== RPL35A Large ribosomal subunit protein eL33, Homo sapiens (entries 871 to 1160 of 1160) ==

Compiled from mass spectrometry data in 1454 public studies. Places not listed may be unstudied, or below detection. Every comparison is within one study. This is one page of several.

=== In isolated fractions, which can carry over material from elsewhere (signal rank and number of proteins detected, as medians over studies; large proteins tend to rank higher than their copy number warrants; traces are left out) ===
THP-1 macrophages, lipid droplets [no. 190 of 1600 (1 study)]
induced pluripotent stem cells, mitochondria-enriched membranes [no. 270 of 3300 (1 study)]
ARPE-19 cells, early endosomes [no. 240 of 2600 (1 study)]
endothelial cells, extracellular vesicles [no. 160 of 1100 (1 study)]
SK-BR-3 cells, membranes [no. 240 of 2500 (1 study)]
K562 cells, extracellular vesicles [no. 210 of 1700 (2 studies, 180 to 240)]
U2OS cells, microtubule-enriched residue [no. 270 of 2800 (1 study)]
HEK293T cells, polyG inclusions [no. 120 of 520 (1 study)]
U-87 MG cells, histones [no. 91 of 320 (1 study)]
16HBE14o- cells, microvesicles (Homo sapiens with Mycobacteroides abscessus) [no. 350 of 4500 (1 study)]
rhabdomyosarcoma cells, membranes [no. 350 of 4500 (1 study)]
endothelial cells, soluble fraction [no. 120 of 530 (1 study)]
trophectoderm stem cells, nanovesicles [no. 240 of 2100 (1 study)]
MOLM-14 cells, extracellular vesicles [no. 280 of 2800 (1 study)]
appendix, lysosome-enriched fraction [no. 250 of 2100 (1 study)]
HEK293T cells, extracellular vesicles [no. 260 of 2300 (4 studies, 92 to 450)]
NCCIT cells, membranes [no. 320 of 3400 (1 study)]
OE21 cells, culture medium [no. 190 of 1200 (1 study)]
Kelly cells, plasma membrane [no. 320 of 3400 (1 study)]
cardiac progenitor cells, extracellular vesicles [no. 160 of 880 (1 study)]
A549 cells, nucleus [no. 220 of 1500 (1 study)]
RPE-1 cells, cell-derived extracellular matrix [no. 200 of 1200 (1 study)]
HAP1 cells, mitochondria [no. 300 of 2700 (1 study)]
HIPEC cells, extracellular vesicles (Homo sapiens with Human betaherpesvirus 5) [no. 270 of 2300 (1 study)]
kidney organoids, cellular fraction [no. 370 of 4100 (1 study)]
MCF-7 cells, extracellular vesicles [no. 280 of 2400 (2 studies, 190 to 380)]
iPSC-derived cardiac fibroblast matrix, decellularized extracellular matrix [no. 450 of 5700 (1 study)]
neuroblastoma xenograft, plasma membrane [no. 390 of 4300 (1 study)]
NLF cells, plasma membrane [no. 400 of 4300 (1 study)]
IMR-5 cells, plasma membrane [no. 410 of 4500 (1 study)]
kidney organoids, extracellular matrix [no. 360 of 3500 (1 study)]
U2OS cells, nucleus [no. 300 of 2300 (2 studies, 270 to 320)]
HEK293F cells, nucleus [no. 440 of 5100 (1 study)]
ARH-77 cells, cell surface [no. 310 of 2500 (1 study)]
NBL-S cells, plasma membrane [no. 430 of 4800 (1 study)]
breast cancer bone metastatic cells, Dact1 condensates [no. 210 of 1100 (1 study)]
A549 cells, late endosomes (Homo sapiens with Influenza A virus) [no. 540 of 7200 (1 study)]
PLB-985 cells, extracellular vesicles (Homo sapiens with Aspergillus fumigatus) [no. 250 of 1500 (1 study)]
SH-SY5Y cells, cell surface [no. 310 of 2300 (1 study)]
RT4 cells, amyloid fraction [no. 240 of 1300 (1 study)]
iPSC-derived astrocytes, extracellular vesicles (Homo sapiens with JC polyomavirus) [no. 390 of 3600 (1 study)]
LAPC-4 cells, extracellular vesicles [no. 500 of 5600 (1 study)]
MDA-MB-231 cells, extracellular vesicles [no. 290 of 1800 (2 studies, 86 to 490)]
engineered vascular tissue, soluble extract [no. 600 of 8100 (1 study)]
pancreatic cancer stem cells, culture medium [no. 250 of 1400 (1 study)]
U2OS cells, chromatin [no. 410 of 3600 (2 studies, 170 to 640)]
PLB-985 cells, extracellular vesicles [no. 270 of 1500 (1 study)]
HEK293 cells, extracellular vesicles [no. 190 of 770 (1 study)]
MRC-5 cells, membranes [no. 370 of 2800 (1 study)]
Jurkat cells, extracellular vesicles [no. 400 of 3100 (2 studies, 390 to 410)]
HIPEC cells, extracellular vesicles [no. 340 of 2200 (1 study)]
myoblasts, membranes [no. 400 of 3000 (1 study)]
fibroblasts, mitochondria-enriched membranes [no. 410 of 3100 (1 study)]
liver, low-speed pellet [no. 450 of 3600 (1 study)]
U2OS cells, mitochondria-enriched membranes [no. 480 of 3900 (1 study)]
HCT116 cells, nucleus [no. 440 of 3100 (2 studies, 280 to 590)]
bronchial epithelial cells, mucus [no. 490 of 4000 (1 study)]
SK-N-AS cells, plasma membrane [no. 530 of 4400 (1 study)]
SH-SY5Y cells, extracellular neuromelanin-like granules [no. 350 of 1900 (1 study)]
pancreatic stellate cells, culture medium [no. 380 of 2100 (1 study)]
lung fibroblasts, extracellular matrix [no. 240 of 850 (1 study)]
RPMI 8226 cells, cell surface [no. 450 of 2900 (2 studies, 410 to 500)]
MIA PaCa-2 cells, membranes [no. 400 of 2300 (1 study)]
Ewing sarcoma xenograft tumors, plasma membrane (Homo sapiens with Mus musculus) [no. 360 of 1800 (1 study)]
HEK293 cells, mitochondria [no. 650 of 5600 (4 studies, 180 to 1000)]
fetal cortex cerebroids, soluble ECM fraction [no. 460 of 2800 (1 study)]
pancreatic cancer cells, culture medium [no. 320 of 1300 (1 study)]
HCT116 cells, cytoplasm [no. 510 of 3200 (1 study)]
U937 cells, culture medium [no. 430 of 2100 (1 study)]
KBM-7 cells, chromatin [no. 550 of 3200 (1 study)]
LoVo cells, extracellular vesicles [no. 430 of 2000 (1 study)]
frontal cortex, sarkosyl-insoluble fraction [no. 450 of 2100 (1 study)]
BJ fibroblasts, protein aggregates [no. 380 of 1500 (1 study)]
SK-N-BE(2)-C cells, plasma membrane [no. 680 of 4900 (1 study)]
HAP1 cells, nucleus [no. 480 of 2400 (1 study)]
ASC52telo cells, extracellular vesicles [no. 600 of 3700 (1 study)]
fibroblasts, nucleus [no. 810 of 6600 (1 study)]
MEG-01 cells, secretome [no. 490 of 2300 (1 study)]
substantia nigra, neuromelanin granules [no. 430 of 1800 (1 study)]
HEK293T cells, culture medium [no. 400 of 1600 (1 study)]
neuroblastoma tumoroids, culture medium [no. 360 of 1200 (1 study)]
metastatic melanoma tissue, extracellular vesicles [no. 800 of 6000 (1 study)]
HEK293 cells, cytosol [no. 610 of 3500 (1 study)]
nasal epithelial cells, mucus [no. 650 of 4000 (1 study)]
colorectal cancer cell lines, culture medium [no. 670 of 4100 (1 study)]
iPSC-derived motor neurons, synaptosomes [no. 610 of 3300 (1 study)]
ARPE-19 cells, extracellular vesicles [no. 450 of 1700 (1 study)]
HT-29 cells, extracellular vesicles [no. 520 of 2300 (1 study)]
fibroblasts, nucleus (Homo sapiens with Murine respirovirus) [no. 880 of 6600 (1 study)]
cerebral cortex, microvessels [no. 850 of 6100 (1 study)]
iPSC-derived astrocytes, extracellular vesicles [no. 670 of 3600 (1 study)]
SUP-B15 cells, cell surface [no. 540 of 2300 (1 study)]
Huh7 cells, cytoplasm [no. 850 of 5700 (1 study)]
MCF7 cells, membrane and organelle fraction [no. 480 of 1800 (1 study)]
RPE1 cells, DNA-protein cross-links [no. 540 of 2200 (1 study)]
TOM-1 cells, cell surface [no. 550 of 2300 (1 study)]
EBV B lymphoblastoid cells, cell surface [no. 610 of 2700 (1 study)]
HCT116 cells, membranes [no. 650 of 3100 (2 studies, 400 to 900)]
cancer-associated fibroblasts, culture medium [no. 750 of 4100 (1 study)]
PC-3 cells, extracellular vesicles [no. 710 of 3600 (1 study)]
pancreatic cancer cell lines, culture medium [no. 770 of 4100 (1 study)]
myeloma plasma cells, cell surface [no. 540 of 2000 (1 study)]
Caco-2 cells, membranes [no. 620 of 2600 (1 study)]
KM12L4a cells, culture medium [no. 630 of 2700 (1 study)]
HCT116 cells, extracellular vesicles [no. 520 of 1800 (1 study)]
lung cancer cell lines, culture medium [no. 800 of 4100 (1 study)]
Huh7 cells, nucleus [no. 810 of 4200 (1 study)]
HEK293 cells, nucleoplasm [no. 790 of 3700 (2 studies, 440 to 1100)]
RS4;11 cells, cell surface [no. 670 of 2600 (1 study)]
HEK293T cells, FUS droplets [no. 640 of 2400 (1 study)]
umbilical vein endothelial cells, mitochondria [no. 740 of 2900 (1 study)]
HEK293 cells, culture medium [no. 700 of 2500 (1 study)]
Expi293F cells, extracellular vesicles [no. 750 of 2900 (1 study)]
PANC-1 cells, extracellular vesicles [no. 720 of 2500 (1 study)]
HCT116 cells, mitochondria [no. 740 of 2700 (1 study)]
HEK293T cells, mitochondria [no. 770 of 2700 (1 study)]
virions (Human betaherpesvirus 5 with Homo sapiens) [no. 790 of 2800 (1 study)]
MDA-MB-231 cells, culture medium [no. 830 of 3000 (1 study)]
MDA-MB-231 cells, membranes [no. 1000 of 4300 (1 study)]
HEK293 cells, soluble fraction [no. 1000 of 4200 (1 study)]
NB-EBC1 cells, plasma membrane [no. 1100 of 5000 (1 study)]
PC-3 cells, membranes [no. 1100 of 4600 (1 study)]
cerebral cortex, synaptoneurosomes [no. 1200 of 5400 (1 study)]
SW480 cells, culture medium [no. 1200 of 5100 (1 study)]
fibroblasts, cytosol [no. 1500 of 6100 (1 study)]
naive pluripotent stem cells, chromatin [no. 1400 of 5600 (1 study)]
spinal cord, synaptoneurosomes [no. 1400 of 5500 (1 study)]
fibroblasts, cytosol (Homo sapiens with Murine respirovirus) [no. 1600 of 5900 (1 study)]
IMR-90 cells, soluble fraction [no. 2100 of 7100 (1 study)]

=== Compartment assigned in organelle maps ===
ribosome [Flp-In 293 cells, U2OS cells, SGBS adipocytes, THP-1 cells, iNeurons, CFBE41o- cells]

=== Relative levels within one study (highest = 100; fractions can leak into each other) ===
KOPN-8 cells cell surface 100, BEL-1 cells cell surface 86, BV-173 cells cell surface 15, TOM-1 cells cell surface 14, down to REH cells cell surface 7
SD-1 cells 100, SIG-M5 cells 72, ME-1 cells 68, SKM-1 cells 67, down to OCI-AML5 cells 27
SU.86.86 cells 100, KYSE-270 cells 82, TT cells 63, COR-L24 cells 28
fractions of trophectoderm stem cells: nanovesicles 100, whole 40, extracellular vesicles 24
Panc 10.05 cells 100, MIA PaCa-2 cells 36, AsPC-1 cells 29, PANC-1 cells 27, down to HPAC cells 14
NCI-H1437 cells culture medium 100, NCI-H1975 cells culture medium 75, NCI-H23 cells culture medium 46
pancreatic stellate cells 100, PANC-1 and stellate cell co-culture 18, PANC-1 cells 13
pancreatic stellate cells 100, PANC-1 cells 31, PANC-1 and stellate cell co-culture 21
bone marrow reticulocytes 100, reticulocytes 13
fractions of DiFi cells: non-vesicular fraction 100, heavy extracellular vesicles 4
fractions of HEK293T cells: microsomes 100, REEP5-positive ER membrane vesicles 14, whole 11
fractions of HEK293T cells: microsomes 100, SEC61b-positive ER membrane vesicles 22, whole 14
fractions of MDA-MB-231 cells: small extracellular vesicles 100, blebbisomes 92, motile vesicles 41, large extracellular vesicles 32

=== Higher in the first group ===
CR-1-31-B (10 nM, 36 h) vs DMSO [human A375 melanoma cells]: 2.6× (n=4)
EBV infection (2 days) vs uninfected [primary B cells isolated from human peripheral blood and cultured]: 1.5× (n=3)
EBV infection (4 days) vs uninfected [primary B cells isolated from human peripheral blood and cultured]: 1.6× (n=3)
EBV infection (7 days) vs uninfected [primary B cells isolated from human peripheral blood and cultured]: 1.5× (n=3)
EBV infection (14 days) vs uninfected [primary B cells isolated from human peripheral blood and cultured]: 1.4× (n=3)
EBV infection (28 days) vs uninfected [primary B cells isolated from human peripheral blood and cultured]: 1.3× (n=3)
bone marrow (immature) reticulocytes vs circulating reticulocytes [human bone marrow reticulocytes vs human circulating reticulocytes isolated from peripheral blood]: 6.3× (n=4)
48 h after BCR stimulation vs before stimulation [primary chronic lymphocytic leukemia B cells from peripheral blood of patients, cultured ex vivo]: 2.9× (n=6)
96 h after BCR stimulation vs before stimulation [primary chronic lymphocytic leukemia B cells from peripheral blood of patients, cultured ex vivo]: 2.9× (n=6)
colon tumour vs non-tumour mucosa [extracellular vesicles isolated from the interstitium of human colon tissue]: 2× (n=10)
Httex1 72Q-GFP vs GFP alone [urea-soluble insoluble fraction of human HEK293 cells transfected with huntingtin exon 1 constructs]: 7.2× (n=3)
MG132 vs DMSO in cysteine-free medium [human HEK293T cells]: 2.5× (n=4)
HNF4A DNA-binding domain deletion vs wild type, at day 16 [immature hepatocytes (day 16 of differentiation) derived from human embryonic stem cells]: 1.7× (n=4)
25 µM mitragynine (24 h) vs DMSO vehicle [human HT-29 colorectal adenocarcinoma cells]: 1.6× (n=5)
50 µM mitragynine (24 h) vs DMSO vehicle [human HT-29 colorectal adenocarcinoma cells]: 1.8× (n=5)
MERS-CoV infection (24 h) vs mock [human Huh7 hepatoma cells]: 1.9× (n=3)
Zika virus infection vs mock, in empty-vector control cells [human Huh7.5 hepatoma cells transduced with lentivirus]: 1.9× (n=4)
dengue virus 2 infection vs mock, in empty-vector control cells [human Huh7.5 hepatoma cells transduced with lentivirus]: 1.7× (n=5)
Crohn's disease vs healthy control [intestinal biopsies (ileum or colon) from newly diagnosed, treatment-naive patients and healthy controls]: 2× (n=67)
JC polyomavirus infection (day 21) vs mock infection [small extracellular vesicles from the supernatant of human iPSC-derived astrocytes]: 1.9× (n=4)
day 21 of differentiation vs day 0 iPSCs [human Ff-I01 iPSCs differentiated into hepatocyte-like cells in 2D culture]: 1.5× (n=3)
day 34 vs day 22 of differentiation [kidney organoids differentiated from human induced pluripotent stem cells]: 2.2× (n=3)
severe alcohol-related hepatitis vs healthy liver [RIPA-insoluble protein fraction of human liver tissue]: 3.6× (n=11)
severe alcohol-related hepatitis vs alcohol-related cirrhosis [RIPA-insoluble protein fraction of human liver tissue]: 2.6× (n=11)
WEHI-092 (6 h) vs DMSO [human MDA-MB-231 breast cancer cells]: 1.5× (n=5)
formalin-fixed paraffin-embedded vs fresh frozen preservation [WHO grade I meningioma tumour tissue from patients]: 4.8× (n=8)
PMA (96 h) vs untreated [human MO3.13 oligodendroglial cell line]: 2.7× (n=3)
COX4I1 sgRNA vs control sgRNA [mitochondria isolated from human MOLM-13 Cas9-expressing leukemia cells]: 1.3× (n=3)
CREB knockdown vs control [human neuroblastoma cells]: 2.8× (n=3)
SHP099 vs DMSO [conditioned medium of human pancreatic stellate cells]: 1.5× (n=3)
12 h after enzymatic dissociation vs undissociated monolayer [human induced pluripotent stem cell-derived retinal pigment epithelium monolayers]: 1.3× (n=3)
48 h after enzymatic dissociation vs undissociated monolayer [human induced pluripotent stem cell-derived retinal pigment epithelium monolayers]: 1.6× (n=3)
FT671 vs DMSO, undifferentiated [human SH-SY5Y neuroblastoma cells]: 2× (n=3)
lesional vs normally looking skin of psoriasis patients [skin biopsies of human volunteers and psoriasis patients]: 2.3× (n=5)
FB23-2 (8 µM, 24 h) vs DMSO [patient-derived SU-DIPGXIII diffuse midline glioma cells]: quantified only in FB23-2 (n=3)
Semliki Forest virus infection vs mock [human THP-1 cells]: 2.8× (n=4)
lytic reactivation vs latent, both UV-crosslinked [XRNAX interphase extracts from KSHV-infected human TREx-BCBL1-RTA cells]: 4.7× (n=2)

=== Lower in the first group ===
term vs second trimester gestation [extracellular vesicles isolated from human amniotic fluid]: 2.1× (n=6)
SARS-CoV-2 infection vs mock [primary human brain astrocytes cultured from healthy cortical tissue]: 1.4× (n=3)
24 h after induction vs uninduced, both DMSO vehicle [chromatin fraction of human BLaER1 cells]: 1.5× (n=3)
prototypic OROV BeAn infection vs mock [brain organoids derived from human induced pluripotent stem cells]: 2.4× (n=3)
novel reassortant OROV infection vs mock [brain organoids derived from human induced pluripotent stem cells]: 2.1× (n=3)
BT-549 triple-negative breast cancer cells vs non-tumorigenic MCF-10A cells [human BT-549 breast cancer cells vs human MCF-10A breast epithelial cells]: 1.7× (n=9)
TWS119 (7 µmol/L) vs DMSO [chronically stimulated human primary CD8+ T cells expanded in culture]: 5.1× (n=3)
day 43 vs day 0 of differentiation [human cerebral organoids derived from stem cells]: 1.7× (n=4)
day 70 vs day 0 of differentiation [human cerebral organoids derived from stem cells]: 1.9× (n=4)
day 120 vs day 0 of differentiation [human cerebral organoids derived from stem cells]: 1.8× (n=4)
FBL knockdown vs scrambled control, 96 h [cultured human cells]: 1.4× (n=3)
30 days of differentiation vs undifferentiated stem cells [human neocortex-derived neuroepithelial stem cell cultures]: 1.6× (n=3)
60 days of differentiation vs undifferentiated stem cells [human neocortex-derived neuroepithelial stem cell cultures]: 1.6× (n=3)
90 days of differentiation vs undifferentiated stem cells [human neocortex-derived neuroepithelial stem cell cultures]: 1.9× (n=3)
120 days of differentiation vs undifferentiated stem cells [human neocortex-derived neuroepithelial stem cell cultures]: 1.8× (n=2)
embryoid bodies vs iPSCs [embryoid bodies differentiated from human hi12 iPSCs vs human hi12 induced pluripotent stem cells]: 1.4× (n=3)
embryoid body differentiation vs undifferentiated stem cells [embryoid bodies differentiated from human H9 embryonic stem cells vs human H9 embryonic stem cells]: 1.3× (n=3)
neoplastic parenchyma vs histologically healthy acinar parenchyma [microdissected parenchymal regions of pancreas from pancreatic ductal adenocarcinoma patients]: 2.3× (n=9)
UVA irradiation (24 h) vs unirradiated [human HaCaT keratinocyte cell line]: 1.9× (n=5)
miR-497-5p mimic vs negative control mimic [human HCT116 colorectal cancer cells]: 1.6× (n=3)
heat shock vs control [crude chromatin fraction of human HEK293 cells]: 2.1× (n=3)
chronic heat stress 39 °C for 4 days vs 37 °C, wild type [human HEK293T cells]: 1.5× (n=3)
chronic heat stress 39 °C for 4 days vs 37 °C, Hsp90α knockout [human HEK293T cells]: 1.6× (n=3)
14 days on 2D polystyrene vs day 0 [CD34-positive hematopoietic stem cells from mobilized peripheral blood of healthy donors, expanded in vitro]: 1.5× (n=4)
poliovirus (3 h) vs mock [polysomes isolated from human Huh7 cells]: 3.4× (n=3)
poliovirus (4 h) vs mock [polysomes isolated from human Huh7 cells]: 2.3× (n=3)
day 7 vs day 0 of differentiation [human imBMEP-A immortalized bone marrow erythroid progenitor cells]: 1.8× (n=8)
induced hepatocytes vs iPSCs, both control [induced hepatocytes differentiated from human iPSCs in culture vs human induced pluripotent stem cells]: 1.6× (n=5)
day 2 vs day 0 of neuronal differentiation [H9 human embryonic stem cells differentiating into induced neurons by NGN2 induction]: 1.4× (n=2)
day 4 vs day 0 of neuronal differentiation [H9 human embryonic stem cells differentiating into induced neurons by NGN2 induction]: 1.9× (n=2)
day 6 vs day 0 of neuronal differentiation [H9 human embryonic stem cells differentiating into induced neurons by NGN2 induction]: 2.1× (n=2)
day 8 vs day 0 of neuronal differentiation [H9 human embryonic stem cells differentiating into induced neurons by NGN2 induction]: 2.2× (n=2); this study has 2 more such comparisons
9 days of differentiation vs undifferentiated iPSCs [human iPSC-derived NGN2-induced glial-free excitatory neurons (igNeurons) differentiated from iPSCs]: 5.1× (n=3)
day 40 neurons vs undifferentiated iPSCs [human iPSC-derived NGN2-induced glial-free excitatory neurons (igNeurons) differentiated from iPSCs]: 6× (n=3)
day 7 of neuronal induction vs undifferentiated iPSCs [human iPSC-derived cells carrying doxycycline-inducible NGN2, cultured feeder-free]: 1.7× (n=3)
day 14 of neuronal induction vs undifferentiated iPSCs [human iPSC-derived cells carrying doxycycline-inducible NGN2, cultured feeder-free]: 1.8× (n=3)
pro-fibrotic conditions (no bFGF, higher seeding density) vs control (bFGF) [decellularized extracellular matrix deposited by iPSC-derived cardiac fibroblasts]: 1.8× (n=3)
day 60 vs day 5 of maturation, cTnC D65A mutant [human iPSC-derived cardiomyocytes]: 3.2× (n=3)
day 17 of differentiation vs day 0 [human induced pluripotent stem cells differentiated into keratinocytes in culture]: 1.5× (n=5)
day 28 of neuronal differentiation vs undifferentiated iPSCs [human KOLF2.1J iPSCs differentiated into neurons in culture]: 2.4× (n=5)
day 5 vs day 0 of doxycycline-induced NGN3 differentiation [human NGN3-inducible iPSC-derived neurons (NGN3m line) differentiated in culture]: 1.5× (n=3)
apical-out suspension culture vs Matrigel culture, both in differentiation medium for 6 days [human jejunal enteroids derived from adult stem cells]: 2× (n=4)
differentiation day 1 (24 h) vs proliferating myoblasts (day -1) [immortalized human KM155C25 skeletal muscle satellite cells]: 1.3× (n=3)
differentiation day 2 (48 h) vs proliferating myoblasts (day -1) [immortalized human KM155C25 skeletal muscle satellite cells]: 1.3× (n=3)
differentiation day 3 (72 h) vs proliferating myoblasts (day -1) [immortalized human KM155C25 skeletal muscle satellite cells]: 1.3× (n=3)
differentiation day 4 (96 h) vs proliferating myoblasts (day -1) [immortalized human KM155C25 skeletal muscle satellite cells]: 1.3× (n=3)
lymphocyte-rich hepatocellular carcinoma vs adjacent normal tissue [formalin-fixed paraffin-embedded liver tissue from patients with hepatocellular carcinoma]: 1.7× (n=13)
day 15 of differentiation vs day 0, wild type [human LUHMES cells differentiated towards neurons in culture]: 2.2× (n=3)
palbociclib (7 days) vs DMSO, in serum-containing medium [human MDA-MB-231 breast cancer cells]: 1.4× (n=2)
MDA-MB-231 triple-negative breast cancer cells vs non-tumorigenic MCF-10A cells [human MDA-MB-231 breast cancer cells vs human MCF-10A breast epithelial cells]: 1.8× (n=9)
100 nM crenolanib vs DMSO control [extracellular vesicles secreted by human MOLM-14 acute myeloid leukemia cells]: 1.6× (n=3)
10 nM crenolanib plus 50 nM HPI-1 vs DMSO control [extracellular vesicles secreted by human MOLM-14 acute myeloid leukemia cells]: 1.6× (n=3)
3D neurosphere culture vs 2D monolayer culture [iPSC-derived neural stem cells from human donors]: 1.4× (n=5)
day 21 neural stem cells vs day 0 iPSCs [3D neural stem cell spheroids derived from human SBAD2 iPSCs by neural induction vs human SBAD2 induced pluripotent stem cells]: 3.2× (n=5)
acinar cell carcinoma vs normal [formalin-fixed paraffin-embedded pancreas tissue from people]: 1.8× (n=9)
pancreatic ductal adenocarcinoma vs normal [formalin-fixed paraffin-embedded pancreas tissue from people]: 3.1× (n=9)
5 uM brequinar (24 h) vs DMSO [human PaTu-8902 pancreatic cancer cells]: 1.7× (n=3)
500 nM brequinar (7 days) vs DMSO [human PaTu-8902 pancreatic cancer cells]: 1.6× (n=3)
5 uM brequinar (7 days) vs DMSO [human PaTu-8902 pancreatic cancer cells]: 2.4× (n=3)
5 uM brequinar (24 h) vs DMSO [human PaTu-8988T pancreatic cancer cells]: 1.5× (n=3)
day 8 vs day 0 of neuronal induction, 2D culture [human ReNcell neural stem cells differentiated into neurons]: 1.5× (n=2)
day 18 vs day 0 of neuronal induction, 2D culture [human ReNcell neural stem cells differentiated into neurons]: 1.4× (n=2)
differentiated vs undifferentiated, wild type [human SH-SY5Y neuroblastoma cells]: 1.9× (n=3)
retinoic acid in 10% FBS for 6 days vs undifferentiated [human SH-SY5Y neuroblastoma cells]: 1.6× (n=3)
retinoic acid then retinoic acid plus TPA in 10% FBS for 6 days vs undifferentiated [human SH-SY5Y neuroblastoma cells]: 1.8× (n=3)
retinoic acid in 3% FBS for 6 days vs undifferentiated [human SH-SY5Y neuroblastoma cells]: 1.6× (n=3)
retinoic acid then retinoic acid plus TPA in 3% FBS for 6 days vs undifferentiated [human SH-SY5Y neuroblastoma cells]: 1.6× (n=3)
2 days after wounding vs 1 day after wounding [full-thickness skin biopsies from leg wounds of healthy older adults]: 1.7× (n=14)
periprosthetic joint infection vs non-infectious arthroplasty failure [sonicate fluid from arthroplasty components removed at revision surgery from people]: 1.8× (n=24)
hypospermatogenesis vs obstructive azoospermia with normal spermatogenesis [formalin-fixed paraffin-embedded testis biopsies from men with azoospermia]: 1.6× (n=9)
Sertoli cell only syndrome vs obstructive azoospermia with normal spermatogenesis [formalin-fixed paraffin-embedded testis biopsies from men with azoospermia]: 3.2× (n=9)
PMA-differentiated M0 macrophages vs undifferentiated THP-1 monocytes [PMA-differentiated human THP-1 macrophages vs human THP-1 cells]: 2.1× (n=3)
DON vs untreated [human U1 promonocytic cells latently infected with HIV-1]: 1.5× (n=3)
DON plus prostratin vs untreated [human U1 promonocytic cells latently infected with HIV-1]: 1.5× (n=3)
IFN-γ (24 h) vs untreated control at 24 h [human U-2 OS osteosarcoma cells]: 1.9× (n=3)
TNF plus Smac mimetic plus IDN-6556 (3 h) vs untreated [culture supernatant of human U937 cells]: 2.2× (n=4)
DON plus prostratin vs untreated [human U937 promonocytic cells]: 1.3× (n=3)
reconditioning with whole blood vs decellularized [tissue-engineered human veins]: 1.4× (n=15)
osteoblastic vs osteolytic prostate cancer bone metastasis [decalcified lumbar vertebral cancellous bone from human cadavers]: 1.6× (n=14)
aging vs control [human WI-38 fibroblast cells]: 1.5×

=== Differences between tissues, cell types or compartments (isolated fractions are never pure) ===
density fraction 7 (mitochondria-enriched EVs) vs fraction 4 (endo-lysosomal-enriched EVs) [extracellular vesicles isolated by density gradient from postmortem brain tissue of individuals with Alzheimer's disease]: 1.9× higher (n=8)
density fraction 8 vs fraction 1 [extracellular vesicles isolated by density gradient from postmortem brain tissue of individuals with Alzheimer's disease]: 5.2× higher (n=5)
P1 subpopulation vs unfractionated bulk sEVs [Homo sapiens cardiac progenitor cells extracellular vesicles]: quantified only in Bulk sEVs (n=4)
P1 vs P2 subpopulation [small extracellular vesicles from human cardiac progenitor cell cultures, SEC-separated]: quantified only in P2 middle (n=4)
MAIT cells vs non-MAIT CD8+ T cells [FACS-sorted T cell populations from peripheral blood of healthy adult volunteers]: 2.4× lower (n=3)
nucleus vs cytosol, resting cells [Homo sapiens CD4+ T cells]: 1.5× lower (n=3)
membrane/organelle fraction vs cytosol, resting cells [Homo sapiens CD4+ T cells]: 1.7× lower (n=3)
nucleus vs cytoplasm in mock-infected cells [Homo sapiens cultured cells]: 2.3× higher (n=4)
non-vesicular fraction vs small EVs [conditioned medium of human DiFi colorectal cancer cells grown in a 3D hollow-fiber bioreactor]: quantified only in Non-vesicular (n=4)
plasma membrane vs crude membrane in hCMEC/D3 cells [Homo sapiens hCMEC/D3 cells]: 1.5× lower (n=3)
nuclear fraction vs cytoplasmic fraction [Homo sapiens HEK293F cells]: 1.5× lower (n=4)
microsomes vs cell lysate [human HEK293T cells expressing cleavable epitope-tagged REEP5]: 8.4× higher (n=3)
microsomes vs cell lysate [human HEK293T cells expressing cleavable epitope-tagged SEC61b]: 6.9× higher (n=3)
HT-29 cells vs iPSCs [Homo sapiens]: 1.3× lower (n=3)
30,000 g pellet vs 10,000 g pellet [extracellular vesicles from conditioned medium of human Jurkat cells]: 1.7× lower (n=3)
low-density vs normal-density neutrophils, both from G-CSF-treated donors [Homo sapiens]: 11× higher (n=6)
low-density vs normal-density neutrophils, both after surgery [Homo sapiens]: 5.9× higher (n=4)
MoVes vs small EVs [extracellular vesicles from human MDA-MB-231 breast cancer cells]: 2.4× lower (n=3)
extracellular vesicle fraction vs soluble factor fraction [serum-free conditioned medium of human MRC5 lung fibroblasts]: 2.6× higher (n=5)
nucleus vs whole cell input [human neural stem cells]: 1.8× lower (n=4)
islets vs exocrine tissue, non-pregnant [Homo sapiens]: 2.7× lower (n=6)
SCC-25 cells vs HSC-6 cells [Homo sapiens]: 1.6× higher (n=3)
small extracellular vesicles vs cell lysate [human SW480 colorectal cancer cells]: 5.7× lower (n=3)
large extracellular vesicles vs cell lysate [human SW480 colorectal cancer cells]: 4.6× lower (n=3)
small extracellular vesicles vs cell lysate [human SW620 colorectal cancer cells]: 16× lower (n=3)
large extracellular vesicles vs cell lysate [human SW620 colorectal cancer cells]: 8.2× lower (n=3)
extracellular vesicles vs whole cell lysate [Homo sapiens trophectoderm stem cells]: 1.6× lower (n=6)

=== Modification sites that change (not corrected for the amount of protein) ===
T59 phosphorylation (P18077): LB-100 (4 µM, 12 h) vs untreated [human SW-480 colorectal adenocarcinoma cells]: 1.9× higher (n=4)
Y34 tyrosine phosphorylation (P18077): CSK inhibitor (15 min) vs DMSO [human HBL1 B-cell lymphoma cells]: 1.6× lower (n=3)
Y34 tyrosine phosphorylation (P18077): CSK inhibitor (120 min) vs DMSO [human HBL1 B-cell lymphoma cells]: 2× higher (n=3)